## Mus musculus Fez2 – Fasciculation and elongation protein zeta-2

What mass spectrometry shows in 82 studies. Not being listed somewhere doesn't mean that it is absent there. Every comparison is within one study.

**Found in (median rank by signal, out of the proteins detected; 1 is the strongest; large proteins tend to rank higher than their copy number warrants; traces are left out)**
  lung adenocarcinoma cells | rank 2000 of 5500 (1 study)
  peritoneal macrophages | rank 2900 of 6800 (1 study)
  E0771 cells | rank 2700 of 6000 (1 study)
  microglia | rank 2800 of 6100 (6 studies, 2000 to 5500)
  C2C12 cells | rank 3100 of 7200 (1 study)
  cultured microglia | rank 3200 of 7000 (1 study)
  ML-1 cells | rank 3200 of 7000 (1 study)
  skeletal muscle | rank 3300 of 7500 (2 studies, 2200 to 4400)
  spinal cord stem cell cultures | rank 3500 of 7700 (1 study)
  bone marrow-derived macrophages | rank 3200 of 6300 (5 studies, 1300 to 5400)
  soleus muscle | rank 2800 of 4800 (1 study)
  NIH-3T3 cells | rank 3400 of 6800 (2 studies, 2700 to 4100)
  embryonic fibroblasts | rank 3400 of 6600 (16 studies, middle half 2900 to 4100)
  tenocytes | rank 3400 of 6200 (1 study)
  gonadal white adipocytes | rank 3800 of 7600 (1 study)
  CLU177 cells | rank 2800 of 4100 (1 study)
  small cell lung cancer cells | rank 3300 of 5700 (1 study)
  intestine | rank 4000 of 7800 (2 studies, 2900 to 5100)
  glomerulus | rank 3600 of 6300 (1 study)
  glomeruli | rank 4500 of 9700 (1 study)
  pancreatic cancer cells | rank 3900 of 7100 (1 study)
  liver sinusoidal endothelial cells | rank 3800 of 6500 (1 study)
  forebrain | rank 4100 of 7600 (1 study)
  podocytes | rank 4100 of 7400 (1 study)
  fibroblasts | rank 4200 of 7900 (1 study)
  sciatic nerve | rank 3800 of 6400 (3 studies, 2700 to 3900)
  Hepa 1-6 cells | rank 4300 of 7800 (1 study)
  neural progenitor cells | rank 3900 of 6300 (1 study)
  liver | rank 4000 of 6600 (9 studies, middle half 3200 to 5100)
  kidney | rank 4100 of 6300 (2 studies, 4000 to 4100)
  astrocytes | rank 4000 of 6200 (1 study)
  lung | rank 5000 of 8800 (2 studies, 4500 to 5600)
  testis | rank 5100 of 8900 (2 studies, 4500 to 5800)
  ovary | rank 4900 of 7900 (1 study)
  splenic red pulp macrophages | rank 4500 of 6400 (1 study)
  B16-F10 cells | rank 4900 of 7400 (1 study)
  muscle stem cells | rank 4800 of 6900 (1 study)
  brain endothelial cells | rank 4900 of 7200 (1 study)
  kidney glomerulus | rank 5400 of 8800 (1 study)
  BV-2 cells | rank 5200 of 8100 (1 study)
  blood progenitor cells | rank 5500 of 8300 (1 study)
  IMG microglial cells | rank 5500 of 8100 (1 study)

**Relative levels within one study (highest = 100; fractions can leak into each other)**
  microglia 100, cultured microglia 95, BV-2 cells 21

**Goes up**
  TLR9 ligand added vs none, in Rock1 knockout B cells stimulated with anti-IgM and anti-CD40 [splenic CD23+ B cells from mice, purified and stimulated in vitro]: 1.4-fold (n=4)
  LPS (24 h) vs untreated, in Kdm5b knockout cells [immortalized adult-derived mouse microglial (IMG) cells]: 1.9-fold (n=3)
  ethanol vs untreated, in Bbs4 knockout cells [mouse kidney medullary (KM) cells]: quantified only in Bbs4 KO EtOH (n=3)
  cerulein-induced acute pancreatitis vs sham [pancreas of mice]: 1.6-fold (n=6)

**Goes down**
  smooth muscle Srf knockout vs Cre-negative control [whole aorta of Srf-floxed mice treated with tamoxifen]: 1.8-fold (n=6)
  oxaliplatin (25 uM, 48 h) vs vehicle [cultured dorsal root ganglion explants of adult wild-type mice]: 1.7-fold (n=4)
  CYLD-deficient vs wild-type, day 3 of reprogramming [mouse embryonic fibroblasts and early iPSC colonies during reprogramming with Yamanaka factors]: 1.7-fold (n=3)
  200 nM halofuginone (5 h) vs untreated, in eIF2α A/A cells [mouse embryonic fibroblasts with non-phosphorylatable eIF2α (S51A, A/A)]: 1.3-fold (n=2)
  48 h of epiblast-like cell induction vs untreated [mouse embryonic stem cells (E14TG2a) differentiated towards epiblast-like cells]: 1.6-fold (n=4)
  APP NL-G-F knock-in vs wild type, 12 months old [CD11b-positive microglia isolated from cerebrum of mice]: 1.6-fold (n=3)
  24 h 2D culture of primary hepatocytes vs whole liver [primary hepatocytes isolated from liver of adult male C57BL/6NTac mice and 2D-cultured vs liver of adult male C57BL/6NTac mice]: 2.7-fold (n=8)

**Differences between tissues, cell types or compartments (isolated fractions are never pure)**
  kidney vs liver, ZT4 [Mus musculus nuclear extract]: 1.8-fold higher (n=3)
  kidney vs liver, ZT7 [Mus musculus nuclear extract]: 1.5-fold higher (n=3)

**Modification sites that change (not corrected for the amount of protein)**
  S190 phosphorylation (Q6TYB5): HBSS starvation (1 h) vs fed DMEM, in ULK1-re-expressing cells [ULK1/ULK2 double knockout mouse embryonic fibroblasts]: 1.7-fold higher (n=5)
  S200 phosphorylation (Q6TYB5): JAK2 V617F vs wild-type JAK2, both untreated [mouse Ba/F3 pro-B cells expressing JAK2]: quantified only in WT untreated (n=4)
  S200 phosphorylation (Q6TYB5): Fgfr2 lacking exon 18 overexpression vs GFP [mouse NMuMG mammary epithelial cells stably expressing the indicated construct]: 1.9-fold lower (n=4)
  S200 phosphorylation (Q6TYB5): Fgfr2 lacking exon 18 fused to Bicc1 vs full-length Fgfr2 fused to Bicc1 [mouse NMuMG mammary epithelial cells stably expressing the indicated construct]: 2.2-fold lower (n=3)
  S202 phosphorylation (Q6TYB5): Fgfr2 lacking exon 18 overexpression vs GFP [mouse NMuMG mammary epithelial cells stably expressing the indicated construct]: quantified only in GFP control (n=4)
  Y204 phosphorylation (Q6TYB5): insulin (100 nM, 10 min) vs no insulin, in TNF-treated cells [mouse 3T3-L1 adipocytes differentiated in culture]: 3.1-fold lower (n=4)